Dera, Deoxyribose-phosphate aldolase in Mus musculus

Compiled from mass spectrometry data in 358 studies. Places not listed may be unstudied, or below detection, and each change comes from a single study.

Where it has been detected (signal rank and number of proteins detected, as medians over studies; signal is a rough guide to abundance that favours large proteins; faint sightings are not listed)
* mini-oocytes | #810 of 6000 (1 study)
* intestinal villus | #390 of 1000 (1 study)
* primary hepatocytes | #890 of 4900 (2 studies, 440 to 1300)
* RAW264.7 cells (Mus musculus with Streptococcus suis) | #700 of 2800 (1 study)
* bone marrow | #1100 of 6200 (3 studies, 970 to 2100)
* blood myeloid cells | #1100 of 6000 (1 study)
* ileum | #1100 of 6100 (1 study)
* spinal cord macrophages | #1400 of 8400 (1 study)
* reticulocytes | #710 of 2000 (1 study)
* small intestine | #1300 of 6000 (2 studies, 990 to 1500)
* bone marrow inflammatory monocytes | #1300 of 6700 (1 study)
* preMegE bone marrow progenitors | #1100 of 4200 (1 study)
* neuroblastoma tumor | #1600 of 8200 (2 studies, 1400 to 1700)
* preCFU-E bone marrow progenitors | #1100 of 4400 (1 study)
* blood progenitor cells | #1600 of 8300 (1 study)
* large intestine | #1500 of 7300 (1 study)
* N9 microglia | #1400 of 6300 (1 study)
* B16-F10 cells | #1500 of 7400 (1 study)
* liver | #1300 of 4900 (81 studies, middle half 1100 to 1500)
* hepatocytes | #1500 of 6600 (3 studies, 1200 to 3200)
* preosteoclasts | #1400 of 5600 (1 study)
* intestine | #1400 of 6000 (4 studies, 990 to 2600)
* jejunum | #1300 of 4500 (4 studies, 290 to 2600)
* proximal colon | #1600 of 5900 (1 study)
* distal colon | #1700 of 6000 (1 study)
* bone marrow monocytes | #1400 of 4100 (1 study)
* synovial fluid cells | #1300 of 3100 (1 study)
* activated B cells | #2100 of 7800 (2 studies, 1500 to 2600)
* RAW264.7 cells | #1700 of 5300 (3 studies, 1300 to 2400)
* iKras PDAC cells | #1700 of 5100 (1 study)
* MutuDC cells | #1900 of 6400 (1 study)
* B cells | #2000 of 6800 (2 studies, 1600 to 2300)
* lung neutrophils | #1500 of 4000 (2 studies, 960 to 2100)
* cultured microglia | #2000 of 7000 (1 study)
* full-grown oocytes | #1500 of 3800 (2 studies, 1300 to 1700)
* lung tumor | #1800 of 5500 (1 study)
* bone marrow-derived macrophages | #1900 of 6100 (9 studies, middle half 1700 to 2300)
* paw skin | #2100 of 6900 (2 studies, 1700 to 2400)
* Hoxb8-derived macrophages | #1800 of 5100 (2 studies, 1500 to 2100)
* pre-B cells | #1400 of 3100 (1 study)
* intestinal organoids | #1700 of 4600 (3 studies, 1600 to 1700)
* splenic red pulp macrophages | #2000 of 6400 (1 study)
* AML cells | #1900 of 5600 (1 study)
* late 2-cell embryo | #1900 of 5200 (2 studies, 1300 to 2400)
* small intestine epithelium | #1700 of 4200 (2 studies, 1600 to 1900)
* somites | #2300 of 7500 (1 study)
* cancer-associated fibroblasts | #2000 of 5500 (1 study)
* anterior presomitic mesoderm | #2400 of 7500 (1 study)
* kidney | #2100 of 5800 (20 studies, middle half 1700 to 2500)
* Th2 cells | #2300 of 7200 (2 studies, 1900 to 2700)
* late 1-cell embryo | #2000 of 5200 (2 studies, 1400 to 2600)
* fibroblasts | #2500 of 7900 (1 study)
* immortalized bone marrow-derived macrophages | #2000 of 5100 (3 studies, 1800 to 2600)
* marginal zone B cells | #2000 of 4900 (1 study)
* splenic marginal zone B cells | #2000 of 4900 (1 study)
* MII oocytes | #2000 of 5200 (2 studies, 1600 to 2500)
* posterior presomitic mesoderm | #2400 of 7400 (1 study)
* B16 cells | #2100 of 5600 (1 study)
* cecum | #1800 of 4200 (1 study)
* C2C12 cells | #2400 of 7200 (1 study)
* spleen B cells | #2200 of 5900 (2 studies, 1800 to 2600)
* Th17 cells | #2200 of 6000 (1 study)
* granulosa cells | #1600 of 3200 (1 study)
* muscle | #1700 of 3500 (1 study)
* gastruloids | #2000 of 5000 (1 study)
* AML12 cells | #2200 of 5800 (2 studies, 1600 to 2900)
* osteoclasts | #1700 of 3400 (1 study)
* colon | #1900 of 4400 (8 studies, middle half 1800 to 2100)
* embryo | #2100 of 5400 (2 studies, 1800 to 2500)
* J774A.1 cells | #2300 of 5900 (1 study)
* macrophages | #2200 of 5500 (2 studies)
* activated CD4+ T cells | #2000 of 4600 (2 studies, 1700 to 2300)
* naive CD4+ T cells | #1900 of 4200 (2 studies, 1600 to 2300)
* thymus | #2600 of 7800 (3 studies, 1800 to 3500)
* spleen | #2400 of 6600 (11 studies, middle half 1400 to 2800)
* stomach | #2600 of 7700 (3 studies, 1900 to 3800)
* quadriceps muscle | #2000 of 4000 (1 study)
* 8-cell embryo | #2000 of 3900 (2 studies, 1600 to 2300)
* gonadal white adipocytes | #2700 of 7600 (1 study)
* Hepa 1-6 cells | #2500 of 6100 (2 studies, 2100 to 2800)
* Hoxb8-derived neutrophils | #2000 of 3900 (1 study)
* pancreas | #2700 of 7400 (2 studies, 2600 to 2900)
* immortalized macrophages | #2200 of 4900 (1 study)
* fetal liver HSPCs | #2000 of 3800 (1 study)
* oocytes and preimplantation embryos | #1600 of 2600 (1 study)
* Ba/F3 cells | #2000 of 3900 (2 studies, 1800 to 2200)
* oocytes | #1900 of 3600 (4 studies, 960 to 2200)
* IMG microglial cells | #2800 of 7700 (2 studies, 2200 to 3500)
* bone marrow neutrophils | #2100 of 4000 (3 studies, 870 to 2300)
* 2-cell embryo | #1500 of 2200 (1 study)
* hematopoietic progenitor cells | #2600 of 6600 (1 study)
* colon epithelial cells | #2500 of 5800 (4 studies, 1600 to 2900)
* gastric epithelial cells | #2200 of 4400 (1 study)
* T cells | #2700 of 6800 (2 studies, 2400 to 3000)
* peritoneal macrophages | #2700 of 6800 (1 study)
* bone marrow-derived dendritic cells | #1900 of 3200 (1 study)
* cytotoxic T cells | #2700 of 6600 (5 studies, 2600 to 3100)
* visceral adipose tissue | #3100 of 8700 (1 study)
* natural killer cells | #2200 of 4600 (2 studies, 1800 to 2700)
* embryonic stem cells | #2400 of 5200 (21 studies, middle half 1800 to 2900)
* lung adenocarcinoma cells | #2500 of 5500 (1 study)
* head | #2600 of 5800 (1 study)
* lens | #1900 of 3100 (2 studies, 1800 to 2000)
* calvaria | #2300 of 4600 (1 study)
* BMA3.1A7 cells | #2500 of 5500 (1 study)
* intestinal epithelial cells | #2900 of 7300 (1 study)
* ovary | #2900 of 6900 (2 studies, 2800 to 2900)
* leukemia stem cells | #2700 of 6100 (2 studies, 2300 to 3100)
* gonadal adipose tissue | #2800 of 6400 (1 study)
* saliva | #1800 of 2700 (1 study)
* CGR8 cells | #2700 of 6000 (1 study)
* adipose tissue | #2800 of 6500 (1 study)
* NSC-34 cells | #2800 of 6300 (1 study)
* bone marrow pro/pre-B cells | #2300 of 4200 (1 study)
* subcutaneous adipose tissue | #3300 of 8700 (1 study)
* sperm | #2300 of 4200 (3 studies, 1500 to 2600)
* blood basophils | #2200 of 3700 (1 study)
* mammary tumor cells | #1900 of 2700 (1 study)
* skin fibroblasts | #2600 of 5400 (1 study)
* sublingual gland | #2200 of 3900 (1 study)
* submandibular gland | #2300 of 3900 (1 study)
* CD4+ T cells | #3100 of 7100 (7 studies, 1900 to 3600)
* alveolar macrophages | #2300 of 4000 (1 study)
* spermatogonia | #2800 of 5900 (2 studies, 2600 to 3100)
* soleus muscle | #2600 of 5000 (2 studies, 1900 to 3300)
* spermatocytes | #3100 of 7000 (1 study)
* CD8+ T cells | #3100 of 6800 (10 studies, middle half 2800 to 3800)
* round spermatids | #3100 of 7000 (1 study)
* C2C12 myotubes | #2800 of 5300 (2 studies, 1700 to 3800)
* blastocyst | #2500 of 4400 (3 studies, 2100 to 3700)
* lung | #3000 of 6300 (13 studies, middle half 2400 to 3400)
* BV-2 cells | #3000 of 6100 (4 studies, 1700 to 4100)
* Paneth cells | #2600 of 4600 (1 study)
* embryonic fibroblasts | #3100 of 6400 (17 studies, middle half 2400 to 3700)
* lymph node T cells | #3300 of 7000 (1 study)
* LLC cells | #2900 of 5500 (1 study)
* microglia | #3200 of 6300 (5 studies, 2100 to 5700)
* cortical astrocytes | #3200 of 6500 (1 study)
* pelvis | #3100 of 6100 (1 study)
* Hoxb8 progenitor cells | #2800 of 4800 (1 study)
* testis | #3400 of 7200 (5 studies, 1800 to 3700)
* Paneth cells (Mus musculus with Salmonella enterica) | #2800 of 4600 (1 study)
* neocortex | #3000 of 5100 (1 study)
* ML-1 cells | #3500 of 7000 (1 study)
* forearm bone | #3300 of 6400 (1 study)
* femur | #3300 of 6200 (1 study)
* retinal progenitor cells | #2900 of 4700 (1 study)
* heart | #3400 of 6500 (3 studies, 1900 to 4400)
* epididymal white adipose tissue | #3300 of 6200 (3 studies, 2900 to 3800)
* brown adipose tissue | #3100 of 5400 (4 studies, 2900 to 3200)
* subcutaneous white adipose tissue | #3300 of 6100 (3 studies, 2900 to 4400)
* cardiac outflow tract | #3400 of 6200 (1 study)
* embryo head | #3800 of 7400 (1 study)
* NIH-3T3 cells | #3600 of 6800 (3 studies, 2900 to 4300)
* mast cells | #3600 of 6600 (1 study)
* T-cell blasts | #2900 of 4100 (1 study)
* pluripotent stem cells | #3700 of 7000 (1 study)
* activated splenocytes | #3200 of 5000 (1 study)
* LM3 cells | #3400 of 5800 (1 study)
* pancreatic islets | #4200 of 8500 (2 studies)
* pancreatic epithelial cells | #3300 of 5400 (1 study)
* small cell lung cancer cells | #3500 of 5700 (1 study)
* liver sinusoidal endothelial cells | #3700 of 6500 (1 study)
* lung fibroblasts | #4000 of 7100 (1 study)
* γδT17 cells | #3800 of 6100 (1 study)
* primary myoblasts | #3800 of 6000 (1 study)
* MH22a cells | #4000 of 6300 (1 study)
* podocytes | #4400 of 7400 (1 study)
* sciatic nerve | #4300 of 7000 (3 studies, 3500 to 4300)
* glomeruli | #5100 of 9700 (1 study)
* brain | #4200 of 6000 (3 studies, 2600 to 4900)
* MIN6 cells | #5000 of 8300 (1 study)
* hepatoma cells | #5100 of 8600 (1 study)
* thoracic aorta | #5500 of 7900 (1 study)

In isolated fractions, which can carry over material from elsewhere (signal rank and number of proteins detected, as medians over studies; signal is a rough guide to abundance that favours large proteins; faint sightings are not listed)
* liver, extracellular vesicles | #150 of 1400 (1 study)
* placenta, extracellular vesicles | #310 of 1200 (1 study)
* bone marrow neutrophils, neutrophil extracellular traps | #760 of 4600 (1 study)
* bone marrow, cytoplasm | #1000 of 7300 (1 study)
* liver, cytoplasm | #1000 of 6600 (1 study)
* liver, post-nuclear supernatant | #890 of 3800 (1 study)
* bone marrow neutrophils, neutrophil extracellular traps (Mus musculus with SFTS virus) | #1100 of 4200 (1 study)
* liver, membranes | #1000 of 3500 (1 study)
* gonadal white adipocytes, culture medium | #1500 of 6900 (1 study)

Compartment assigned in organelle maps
* cytosol | E14TG2a cells, RAW264.7 cells
* cytoplasm | liver

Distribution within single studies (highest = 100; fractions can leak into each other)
* 8-cell embryo 100, 4-cell embryo 95, late 2-cell embryo 87, MII oocytes 85, down to blastocyst 50
* BV-2 cells 100, cultured microglia 100, microglia 17
* liver 100, kidney 57, brain 18
* bone marrow 100, spleen 93, liver 84, large intestine 83, down to heart 22
* paw skin 100, sciatic nerve 38, dorsal root ganglion 16, dorsal spinal cord 12
* fractions of neural stem cells: cytosol 100, whole 54, nucleus 9
* fractions of 4T1 cells: 2800 g pellet 100, small extracellular vesicles 64, large extracellular vesicles 39, blebbisomes 18, down to motile vesicles 6

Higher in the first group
* obese vs lean mice, SEC-isolated AdEVs [adipocyte-derived extracellular vesicles from epididymal white adipose tissue of male C57BL/6J mice, isolated by size-exclusion chromatography]: quantified only in obese SEC (n=4)
* mTOR inhibitor (2 days) vs normal E4.5 [single pre-implantation mouse embryos]: 1.5× (n=5)
* mTOR inhibitor (5 days) vs normal E4.5 [single pre-implantation mouse embryos]: 1.7× (n=4)
* day 4 neutrophils vs day 0 progenitors, control cells [neutrophils differentiated from mouse Hoxb8 cells for 4 days vs mouse Hoxb8 cell-derived progenitors, before differentiation]: 1.9× (n=3)
* differentiated enterocyte-like state (Wnt inhibition with IWP-2) vs crypt-like state (Wnt stimulation with CHIR99021) [mini-gut organoids grown from mouse Lgr5+ intestinal stem cells in Matrigel]: 2.9× (n=3)
* differentiated (Wnt inhibition, IWP-2) vs crypt-like (Wnt stimulation, CHIR99021) [mini-gut organoids grown in Matrigel from mouse Lgr5+ intestinal stem cells]: 2.9× (n=3)
* NPLC0393 vs no NPLC0393, both with CCl4 [liver of male C57BL/6 mice]: 1.4× (n=3)
* 4F mini-oocytes (day 21) vs in vivo fully grown oocytes [oocyte-like cells (mini-oocytes) induced in culture from mouse embryonic stem cells vs fully grown oocytes collected from ovaries of mice]: 2.3× (n=3)
* 8F mini-oocytes (day 21) vs in vivo fully grown oocytes [oocyte-like cells (mini-oocytes) induced in culture from mouse embryonic stem cells vs fully grown oocytes collected from ovaries of mice]: 3.1× (n=3)
* beta-cell Vps41 knockout vs floxed control [pancreatic islets of female mice]: 3.2× (n=3)
* 24 h 2D culture of primary hepatocytes vs whole liver [primary hepatocytes isolated from liver of adult male C57BL/6NTac mice and 2D-cultured vs liver of adult male C57BL/6NTac mice]: 8.6× (n=8)
* IFN-γ activation vs resting [phagosomes isolated from RAW264.7 mouse macrophages]: 2.6× (n=3)

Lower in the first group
* activated vs naive [primary B cells from mouse lymph nodes]: 1.6× (n=3)
* TLR9 ligand added vs none, in wild-type B cells stimulated with anti-IgM and anti-CD40 [splenic CD23+ B cells from mice, purified and stimulated in vitro]: 1.5× (n=4)
* TLR9 ligand added vs none, in Rock1 knockout B cells stimulated with anti-IgM and anti-CD40 [splenic CD23+ B cells from mice, purified and stimulated in vitro]: 1.6× (n=4)
* blastocyst vs full-grown oocyte [blastocysts from C57BL/6J female x PWK/PhJ male mice, cultured in vitro from 8-cell embryos vs full-grown oocytes of C57BL/6J female mice]: 1.9× (n=2)
* wild-type C. rodentium-attached cells (6 dpi) vs uninfected [EpCAM+ colonic epithelial cells sorted from distal colon of C57BL/6 mice]: 1.7× (n=3)
* CRM12 C. rodentium-attached cells (6 dpi) vs uninfected [EpCAM+ colonic epithelial cells sorted from distal colon of C57BL/6 mice]: 1.8× (n=3)
* C. rodentium-attached vs non-attached cells, wild-type infection at 6 dpi [EpCAM+ colonic epithelial cells sorted from distal colon of C57BL/6 mice]: 1.5× (n=3)
* C. rodentium-attached vs non-attached cells, CRM12 infection at 6 dpi [EpCAM+ colonic epithelial cells sorted from distal colon of C57BL/6 mice]: 1.5× (n=3)
* CYLD-deficient vs wild-type, day 3 of reprogramming [mouse embryonic fibroblasts and early iPSC colonies during reprogramming with Yamanaka factors]: 1.9× (n=3)
* CYLD-deficient vs wild-type, day 4 of reprogramming [mouse embryonic fibroblasts and early iPSC colonies during reprogramming with Yamanaka factors]: 1.6× (n=3)
* 48 h of epiblast-like cell induction vs untreated [mouse embryonic stem cells (E14TG2a) differentiated towards epiblast-like cells]: 1.6× (n=4)
* 72 h of epiblast-like cell induction vs untreated [mouse embryonic stem cells (E14TG2a) differentiated towards epiblast-like cells]: 2.1× (n=4)
* serum/LIF steady state vs 2iL ground state [mouse E14Tg2a embryonic stem cells]: 2.1× (n=3)
* epiblast-like stem cells (72 h) vs 2iL ground state [mouse E14Tg2a embryonic stem cells]: 2.1× (n=3)
* 2iL to serum/LIF for 3 days vs 2iL [mouse E14Tg2a embryonic stem cells]: 1.7× (n=3)
* 2iL to serum/LIF for 7 days vs 2iL [mouse E14Tg2a embryonic stem cells]: 1.8× (n=3)
* 72 h vs 0 h [mouse embryonic stem cell-derived gastruloids]: 1.6× (n=3)
* 96 h vs 0 h [mouse embryonic stem cell-derived gastruloids]: 1.5× (n=3)
* 48 h vs 0 h [mouse embryonic stem cell-derived gastruloids]: 1.5× (n=3)
* Pam3CSK4 priming then transfected Kdo2-lipid A vs untreated [immortalized bone-marrow-derived macrophages from mice]: 1.6× (n=3)
* Pam3CSK4 priming then transfected lipid IVa vs untreated [immortalized bone-marrow-derived macrophages from mice]: 1.6× (n=3)
* unilateral ureteral obstruction vs sham operation [kidney of adult mice]: 2× (n=5)
* liver-specific Lonp1 knockout vs wild type [liver of mice]: 1.6× (n=3)
* hepatocyte-specific Atg7 knockout vs control [cytoplasmic fraction of livers from 3-month-old C57BL/6 mice]: 1.8×
* Ndufs4 knockout vs non-targeting control [allograft tumors of mouse melanoma cells grown in C57BL/6 mice]: 1.3× (n=4)
* E15.5 vs E14 [neocortex lysate of CD-1 mice]: 1.7× (n=3)
* postnatal day 21 vs day 15 [oocytes isolated from mouse ovaries]: 2× (n=6)

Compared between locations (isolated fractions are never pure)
* MoVes vs small EVs [extracellular vesicles from mouse 4T1 breast cancer cells]: 9× lower (n=3)
* MoVes vs large EVs [extracellular vesicles from mouse 4T1 breast cancer cells]: 7.2× lower (n=3)
* crypt region (Paneth cell-enriched) vs villi [laser-capture microdissected regions of mouse small intestine]: 3× lower (n=3)
* villi vs crypts, both pair-fed [Mus musculus]: 1.7× higher (n=7)
* kidney vs brain [Mus musculus]: 3.1× higher (n=2)
* kidney vs liver, ZT4 [Mus musculus nuclear extract]: 3.3× lower (n=3)
* kidney vs liver, ZT7 [Mus musculus nuclear extract]: 3.3× lower (n=3)
* lobule layer 8 vs lobule layer 1 [hepatocytes sorted by CD73 and E-cadherin from mouse liver]: 1.7× higher (n=5)
* liver vs brain [Mus musculus]: 4.4× higher (n=2)
* liver vs brain [Mus musculus]: 5.4× higher (n=2)
* lung vs liver, ZT7 [Mus musculus nuclear extract]: 5.6× lower (n=3)
* lung vs liver, ZT10 [Mus musculus nuclear extract]: 5.9× lower (n=3)
* nucleus vs whole cell input [mouse neural stem cells]: 6.2× lower (n=4)
* nucleus vs cytosol [mouse neural stem cells]: 12× lower (n=4)

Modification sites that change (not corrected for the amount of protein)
* Y312 phosphotyrosine (Q91YP3): Fgfr2 lacking exon 18 vs full-length Fgfr2 [mouse NMuMG mammary epithelial cells stably expressing the indicated construct]: 2.3× lower (n=3)